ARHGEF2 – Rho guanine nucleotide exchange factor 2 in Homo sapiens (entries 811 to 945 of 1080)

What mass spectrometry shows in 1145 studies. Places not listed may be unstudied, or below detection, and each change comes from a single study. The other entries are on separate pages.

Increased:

• human RPTEC/TERT1 renal proximal tubular epithelial cells | FLCN knockout vs FLCN wild-type | 2x (n=3)
• in vitro differentiated human SGBS adipocytes | 10 µM TBBPA vs DMSO (4 days) | 2.1x (n=4)
• in vitro differentiated human SGBS adipocytes | 10 µM TCBPA vs DMSO (4 days) | 2.6x (n=4)
• in vitro differentiated human SGBS adipocytes | 10 µM TCBPA vs DMSO (8 days) | 2.4x (n=4)
• human SNU475 hepatocarcinoma cells | PRDX6 knockout vs wild type | 1.5x (n=4)
• sonicate fluid from arthroplasty components removed at revision surgery from people | periprosthetic joint infection vs non-infectious arthroplasty failure | 2.4x (n=24)
• human SW620 colorectal adenocarcinoma cells vs human SW480 colorectal adenocarcinoma cells | SW620 vs SW480 cells | 1.5x (n=3)
• human U-2 OS osteosarcoma cells | CPSF6 knockdown vs non-silencing control, both at 32 °C | 1.6x (n=4)
• human VL-17A cells (HepG2 derivative overexpressing alcohol dehydrogenase and CYP2E1) | 100 mM ethanol for 48 h vs untreated | 2.1x (n=5)

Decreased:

• human A549-ACE2 cells | SARS-CoV-2 infection (24 h) vs mock | 1.5x (n=4)
• primary B cells isolated from human peripheral blood and cultured | EBV infection (4 days) vs uninfected | 1.4x (n=3)
• primary B cells isolated from human peripheral blood and cultured | EBV infection (7 days) vs uninfected | 1.6x (n=3)
• primary B cells isolated from human peripheral blood and cultured | EBV infection (14 days) vs uninfected | 1.6x (n=3)
• primary B cells isolated from human peripheral blood and cultured | EBV infection (28 days) vs uninfected | 1.5x (n=3)
• human bone marrow-derived mesenchymal stromal cells expanded in culture | adipogenic differentiation (14 days) vs undifferentiated | 3.9x (n=5)
• chronically stimulated human primary CD8+ T cells expanded in culture | TWS119 (7 µmol/L) vs DMSO | 2.3x (n=3)
• human cerebral organoids derived from stem cells | day 25 vs day 0 of differentiation | 1.4x (n=4)
• human cerebral organoids derived from stem cells | day 43 vs day 0 of differentiation | 1.4x (n=4)
• differentiated epithelial cells of human colon organoids grown in vitro vs stem cells of human colon organoids grown in vitro | differentiated cells vs stem cells | 1.6x (n=3)
• normal human dermal fibroblasts cultured in vitro | conversion into adipocyte-like cells vs non-converted fibroblasts | 3.5x (n=6)
• adipocytes differentiated in culture from stromal vascular fraction cells of human subcutaneous adipose tissue | rosiglitazone vs solvent control | 2.4x (n=7)
• human H1688 small cell lung cancer cells stably expressing ZsGreen | ADAM12S overexpression vs ZsGreen control | 1.8x (n=3)
• human H1944 lung adenocarcinoma cells grown after hormone deprivation | hydrocortisone (2.75 µM, 48 h) vs vehicle | 3.3x (n=3)
• human H460 lung cancer cells | TM9SF2 knockdown vs non-targeting shRNA control | 2.3x (n=3)
• human HCT116 colorectal cancer cells | BRG1 knockout after 8 months vs early time point | 1.5x (n=2)
• AIFM1 complex size-exclusion fractions (100-200 kDa) of lysates from human HEK293T cells | AIFM1 knockout vs wild type | quantified only in Wild type (n=4)
• human HEK293T cells | cysteine-free medium vs complete medium (24 h) | 1.8x (n=4)
• human HFF-1 foreskin fibroblasts | HCMV infection (72 h) vs mock, in wild-type cells | 1.7x (n=4)
• human HL-60 acute myeloid leukemia cells | venetoclax-azacitidine resistant subline vs parental | 1.8x (n=4)
• human hTERT RPE-1 retinal pigment epithelial cells | ionizing radiation-induced senescence vs proliferating cells | 2x (n=4)
• proliferative early-passage human IMR90 lung fibroblasts | Inflachromene (5 days) vs untreated | 1.9x (n=3)
• H9 human embryonic stem cells differentiating into induced neurons by NGN2 induction | day 8 vs day 0 of neuronal differentiation | 1.5x (n=2)
• H9 human embryonic stem cells differentiating into induced neurons by NGN2 induction | day 10 vs day 0 of neuronal differentiation | 1.9x (n=2)
• H9 human embryonic stem cells differentiating into induced neurons by NGN2 induction | day 12 vs day 0 of neuronal differentiation | 1.9x (n=2)
• human iPSC-derived NGN2-induced glial-free excitatory neurons (igNeurons) differentiated from iPSCs | 9 days of differentiation vs undifferentiated iPSCs | 1.6x (n=3)
• human iPSC-derived cardiomyocytes | day 60 vs day 5 of maturation, wild type | 2.1x (n=3)
• human iPSC-derived cardiomyocytes | day 60 vs day 5 of maturation, cTnC D65A mutant | 2.7x (n=3)
• human induced pluripotent stem cells differentiated into keratinocytes in culture | day 17 of differentiation vs day 0 | 1.5x (n=5)
• human KOLF2.1J iPSCs differentiated into neurons in culture | day 10 of neuronal differentiation vs undifferentiated iPSCs | 1.6x (n=5)
• human KOLF2.1J iPSCs differentiated into neurons in culture | day 14 of neuronal differentiation vs undifferentiated iPSCs | 1.8x (n=5)
• human KOLF2.1J iPSCs differentiated into neurons in culture | day 21 of neuronal differentiation vs undifferentiated iPSCs | 1.7x (n=5)
• human KOLF2.1J iPSCs differentiated into neurons in culture | day 28 of neuronal differentiation vs undifferentiated iPSCs | 2x (n=5)
• human Ff-I01 iPSCs differentiated into hepatocyte-like cells in 2D culture | day 17 of differentiation vs day 0 iPSCs | 1.7x (n=2)
• human Ff-I01 iPSCs differentiated into hepatocyte-like cells in 2D culture | day 21 of differentiation vs day 0 iPSCs | 1.8x (n=3)
• human jejunal enteroids derived from adult stem cells | basal-out suspension culture vs Matrigel culture, both in differentiation medium for 6 days | 1.9x (n=4)
• human jejunal enteroids derived from adult stem cells | apical-out suspension culture vs Matrigel culture, both in differentiation medium for 6 days | 5.5x (n=4)
• lysosomes isolated by Lyso-IP from human K562 CRISPRi cells (total lysosomal extract) | ATP6V1E1 knockdown vs non-targeting control | 1.4x (n=3)
• human LNCaP prostate cancer cells vs human RWPE-1 benign prostate epithelial cells | LNCaP prostate cancer cells vs benign RWPE-1 cells, both in MEM | 1.8x (n=3)
• membrane proteins from human lung adenocarcinoma cell lines | CL1-5 cell line vs CL1-0 cell line | 1.8x (n=3)
• serum-free culture medium of human MDA-MB-231 breast cancer cells | palbociclib (7 days) vs DMSO | 1.4x (n=3)
• human MDA-MB-231 breast cancer cells | Melbourne Medium vs conventional DMEM, both in 2D culture | 1.6x (n=4)
• human MHH-ES-1 Ewing sarcoma cells with doxycycline-inducible EWSR1-FLI1 shRNA | doxycycline-induced EWSR1-FLI1 knockdown vs untreated | 1.6x (n=3)
• human MM.1S multiple myeloma cells | E14 (1 µM, 18 h) vs DMSO | 1.6x (n=4)
• extracellular vesicles secreted by human MOLM-14 acute myeloid leukemia cells | 100 nM crenolanib vs DMSO control | 1.6x (n=3)
• extracellular vesicles secreted by human MOLM-14 acute myeloid leukemia cells | 10 nM crenolanib plus 50 nM HPI-1 vs DMSO control | 1.5x (n=3)
• surface proteins of human monocyte-derived macrophages differentiated in culture from CD14+ blood monocytes | interleukin-4 (M2a polarisation) vs M-CSF-only control | 1.9x (n=2)
• human NB1 neuroblastoma cells | ALKAL2 with lorlatinib vs ALKAL2 alone, 24 h | 1.4x (n=2)
• 3D neural stem cell spheroids derived from human SBAD2 iPSCs by neural induction vs human SBAD2 induced pluripotent stem cells | day 21 neural stem cells vs day 0 iPSCs | quantified only in hiPSC D0 (n=5)
• human high-grade serous ovarian cancer cells | MEK inhibitor (72 h) vs DMSO | 2.8x (n=3)
• human PaTu-8902 pancreatic cancer cells | 5 uM brequinar (24 h) vs DMSO | 1.3x (n=3)
• human PaTu-8902 pancreatic cancer cells | 500 nM brequinar (7 days) vs DMSO | 2x (n=3)
• human PaTu-8902 pancreatic cancer cells | 5 uM brequinar (7 days) vs DMSO | 1.5x (n=3)
• primary human hepatocytes in culture | diclofenac (6 h) vs untreated | 1.5x (n=3)
• primary human hepatocytes in culture | interleukin-6 plus diclofenac vs interleukin-6 alone (6 h) | 1.7x (n=3)
• human PSN1 pancreatic cancer cells | JNJ-64619178 plus indisulam (96 h) vs DMSO | 1.8x (n=8)
• human ReNcell neural stem cells differentiated into neurons | day 3 vs day 0 of neuronal induction, 2D culture | 1.9x (n=2)
• human ReNcell neural stem cells differentiated into neurons | day 8 vs day 0 of neuronal induction, 2D culture | 2.4x (n=2)
• human ReNcell neural stem cells differentiated into neurons | day 18 vs day 0 of neuronal induction, 2D culture | 2.4x (n=2)
• human ReNcell neural stem cells differentiated into neurons | day 3 vs day 0 of neuronal induction, 3D culture | 2.8x (n=2); this study has 2 more such comparisons
• human SK-HEP-1 hepatocellular carcinoma cells | 3D culture vs 2D culture | 1.9x (n=4)
• sputum of people with cystic fibrosis | ELX/TEZ/IVA treatment vs baseline before treatment | 1.8x (n=23)
• human SUM159 breast cancer cells | MZ1-resistant vs parental | 1.9x (n=4)
• human SW620 colorectal cancer cells | oxaliplatin vs untreated, both with OGT knockdown | quantified only in siOGT (n=3)
• laser-microdissected grey matter of temporal cortex from human post-mortem brain | semantic dementia vs non-demented controls | 1.6x (n=22)
• PMA-differentiated human THP-1 macrophages vs human THP-1 cells | PMA-differentiated M0 macrophages vs undifferentiated THP-1 monocytes | 2.4x (n=3)
• human WaGa Merkel cell carcinoma cells | TA shRNA knockdown vs no knockdown, both with doxycycline for 9 days | 1.5x (n=3)
• human WERI-RB1 retinoblastoma cells | etoposide-resistant WERI-ETOR vs parental WERI-RB1 | 2.3x (n=5)
• human WI-38 fibroblast cells | aging vs control | 1.9x

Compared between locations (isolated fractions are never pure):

• extracellular vesicles isolated by density gradient from postmortem brain tissue of individuals with Alzheimer's disease | density fraction 4 (endo-lysosomal-enriched EVs) vs fraction 1 (plasma membrane-enriched EVs) | 2.7x higher (n=8)
• Homo sapiens culture medium | CAF secretome vs colorectal cancer cell secretome | 1.5x higher (n=9)
• Homo sapiens CD4+ T cells | nucleus vs cytosol, resting cells | 1.9x lower (n=3)
• Homo sapiens CD4+ T cells | membrane/organelle fraction vs cytosol, resting cells | 2.8x lower (n=3)
• microdissected layers of human developing neocortex | cortical plate vs ventricular zone | 2.3x higher (n=4, technical repeats)
• Homo sapiens cultured cells | nucleus vs cytoplasm in mock-infected cells | 2x higher (n=4)
• laser-capture microdissected formalin-fixed lung tissue from humans | epithelium overlying fibroblastic foci vs IPF alveoli | 1.5x higher (n=11)
• laser-microdissected epithelial cells from human fallopian tube lesions and high-grade serous carcinoma | FOXJ1-positive vs FOXJ1-negative epithelium | 2.3x lower (n=25)
• Homo sapiens | fibroblasts vs embryonic stem cells | 2.7x higher (n=3)
• laser-capture microdissected formalin-fixed lung tissue from humans | fibroblastic foci vs IPF alveoli | 4.2x lower (n=12)
• Homo sapiens | fibroblasts vs iPSCs | 1.5x higher (n=3)
• Homo sapiens foreskin fibroblasts | nuclear vs cytoplasmic fraction, mock-infected | 2.9x lower (n=3)
• Homo sapiens HEK293F cells | nuclear fraction vs cytoplasmic fraction | 2.8x lower (n=4)
• extracellular vesicles from conditioned medium of human Jurkat cells | 100,000 g pellet vs 10,000 g pellet | 1.7x higher (n=3)
• Homo sapiens | KURAMOCHI vs NIHOVCAR3 cells | 1.8x higher (n=6)
• Homo sapiens | KURAMOCHI vs CAOV3 cells | 2x higher (n=6)
• sorted cells of the IDH1-mutant astrocytoma-derived line LGG275 after growth factor withdrawal | CD44-negative GLAST-negative oligodendrocyte-like cells vs CD44-positive GLAST-positive astrocyte-like cells | 2.9x higher (n=3)
• Homo sapiens | low-density vs normal-density neutrophils, both from G-CSF-treated donors | 1.8x higher (n=6)
• laser-microdissected formalin-fixed paraffin-embedded lung sections from people with idiopathic pulmonary fibrosis | blood vessels vs alveoli | 9.9x higher (n=3)
• Homo sapiens | fibroblast-like synoviocytes vs mesenchymal stromal cells | 2.9x lower (n=5)

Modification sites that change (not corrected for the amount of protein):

• K255 GlyGly(K) remnant of ubiquitin and ISG15 conjugation (Q92974): lipid droplets isolated from oleic acid-treated, Mycobacterium tuberculosis-infected human THP-1 macrophages | ISG15 knockdown vs control | 5.5x lower (n=3)
• S109 phosphorylation (Q92974): human cardiac myocytes (HCM) in culture | 10% serum (10 min) vs untreated | 2x lower (n=4)
• S109 phosphorylation (Q92974): human ML-1 cells | 10% serum (10 min) vs untreated | 3.9x lower (n=4)
• S121 phosphorylation (Q92974): human NCI-H358 lung cancer cells | MRTX1257 (72 h) vs DMSO | 1.8x lower (n=4)
• S121 phosphorylation (Q92974): human MIA PaCa-2 pancreatic cancer cells | MRTX1257 (24 h) vs DMSO | 1.7x higher (n=4)
• S121 phosphorylation (Q92974): differentiated human SGBS adipocytes at day 12 | 2 µM rosiglitazone vs solvent control | 1.9x higher (n=4)
• S121 phosphorylation (Q92974): human pluripotent stem cells differentiating into cerebral organoids | 4 days vs 0 min of differentiation | 1.9x higher (n=4)
• S121 phosphorylation (Q92974): human SU-DHL-4 cells | additional 10% serum (10 min) vs untreated | 400x higher (n=4)
• S122 phosphorylation (Q92974): human BL-2 Burkitt lymphoma cells | 30 min anti-IgM stimulation vs unstimulated, both with DMSO solvent | 1.5x higher (n=2)
• S122 phosphorylation (Q92974): washed blood platelets from healthy adult volunteers | CRP-XL (10 µg/ml, 5 min) vs resting | 3.2x higher (n=5)
• S122 phosphorylation (Q92974): human NCI-H358 lung cancer cells | MRTX1257 (72 h) vs DMSO | 1.6x lower (n=4)
• S122 phosphorylation (Q92974): human HCT116 cells | Salmonella infection (30 min) vs uninfected | 3.2x higher (n=3)
• S122 phosphorylation (Q92974): human HCT116 cells | Salmonella infection (2 h) vs uninfected | 1.5x higher (n=3)
• S122 phosphorylation (Q92974): human HCT116 cells | Salmonella infection for 2 h vs 30 min | 2.1x lower (n=3)
• S122 phosphorylation (Q92974): human MM.1S multiple myeloma cells | z-VAD-FMK added to carfilzomib vs carfilzomib alone | 4.7x lower (n=3)
• S122 phosphorylation (Q92974): differentiated human SGBS adipocytes at day 12 | 2 µM rosiglitazone vs solvent control | 1.8x higher (n=4)
• S122 phosphorylation (Q92974): human pluripotent stem cells differentiating into cerebral organoids | 4 days vs 0 min of differentiation | 1.8x higher (n=4)
• S122 phosphorylation (Q92974): CMAS knockout THP-1 macrophages stimulated with LPS | soluble Siglec-9 glycopolypeptide vs vehicle, both with LPS for 5 min | 1.4x lower (n=3)
• S122 phosphorylation (Q92974): CMAS knockout THP-1 macrophages stimulated with LPS | lipid-tethered Siglec-9 glycopolypeptide vs vehicle, both with LPS for 5 min | 1.5x lower (n=3)
• S129 phosphorylation (Q92974): differentiated human SGBS adipocytes at day 12 | 2 µM rosiglitazone vs solvent control | 2.1x higher (n=4)
• S129 phosphorylation (Q92974): differentiated human SGBS adipocytes at day 12 vs human SGBS preadipocytes | differentiated adipocytes (solvent) vs preadipocytes | 2.7x higher (n=4)
• S133 phosphorylation (Q92974): human BL-2 Burkitt lymphoma cells | 30 min anti-IgM stimulation vs unstimulated, both with DMSO solvent | 1.4x higher (n=2)
• S137 phosphorylation (Q92974): human BL-2 Burkitt lymphoma cells | 30 min anti-IgM stimulation vs unstimulated, both with DMSO solvent | 1.8x higher (n=2)
• S137 phosphorylation (Q92974): human RPE1 epithelial cells | DYRK1B-SFB overexpression (doxycycline, 36 h) vs DYRK1B control line | 3.5x higher (n=2)
• S142 phosphorylation (Q92974): human BL-2 Burkitt lymphoma cells | 30 min anti-IgM stimulation vs unstimulated, both with DMSO solvent | 1.8x higher (n=2)
• S142 phosphorylation (Q92974): human DLD-1 cells | 10% serum (10 min) vs untreated | 7x lower (n=4)
• S142 phosphorylation (Q92974): human NCI-H358 lung cancer cells | MRTX1257 (72 h) vs DMSO | 2x lower (n=4)
• S142 phosphorylation (Q92974): human HCT116 cells | Salmonella infection (30 min) vs uninfected | 2.4x higher (n=3)
• S142 phosphorylation (Q92974): human retinal pigment epithelial cells | USP7 inhibitor (2 h) vs untreated | 2.5x higher (n=3)
• S142 phosphorylation (Q92974): human retinal pigment epithelial cells | USP7 inhibitor (4 h) vs untreated | 3.3x higher (n=2)
• S142 phosphorylation (Q92974): human retinal pigment epithelial cells | okadaic acid vs untreated | 8.7x higher (n=3)
• S143 phosphorylation (Q92974): human BL-2 Burkitt lymphoma cells | 30 min anti-IgM stimulation vs unstimulated, both with DMSO solvent | 2.4x higher (n=2)
• S143 phosphorylation (Q92974): human retinal pigment epithelial cells | USP7 inhibitor (2 h) vs untreated | 1.4x higher (n=3)
• S143 phosphorylation (Q92974): human retinal pigment epithelial cells | USP7 inhibitor (4 h) vs untreated | 1.8x higher (n=2)
• S143 phosphorylation (Q92974): human retinal pigment epithelial cells | okadaic acid vs untreated | 3.9x higher (n=3)
• S149 phosphorylation (Q92974): washed blood platelets from healthy adult volunteers | CRP-XL (10 µg/ml, 5 min) vs resting | 1.9x lower (n=5)
• S151 phosphorylation (Q92974): washed blood platelets from healthy adult volunteers | CRP-XL (10 µg/ml, 5 min) vs resting | 1.6x lower (n=5)